**PLIN1 (Perilipin 1), Sus scrofa [F1SK17]**

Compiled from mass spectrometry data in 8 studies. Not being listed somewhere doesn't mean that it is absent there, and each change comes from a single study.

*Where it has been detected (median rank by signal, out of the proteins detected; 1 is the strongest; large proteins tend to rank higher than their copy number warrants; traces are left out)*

- breast	rank 69 of 2200 (1 study)
- heart	rank 380 of 2400 (1 study)
- right atrium	rank 1100 of 5200 (1 study)
- fermented sausage (Sus scrofa with Lactococcus lactis)	rank 780 of 1900 (1 study)
- vocal fold	rank 1100 of 1600 (1 study)
- skeletal muscle	rank 1600 of 3000 (1 study)

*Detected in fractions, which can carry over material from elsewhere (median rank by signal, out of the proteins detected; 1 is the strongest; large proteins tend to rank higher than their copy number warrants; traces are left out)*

- breast, decellularized extracellular matrix	rank 46 of 1300 (1 study)

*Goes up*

- 240 days vs 60 days of age [backfat of Ningxiang barrow pigs]: 1.3× (n=3)
- 360 days vs 60 days of age [backfat of Ningxiang barrow pigs]: 1.3× (n=3)
- 6 months vs 0 months old, large-body Lijiang pigs [longissimus dorsi muscle of large-body Lijiang pigs]: 10× (n=3)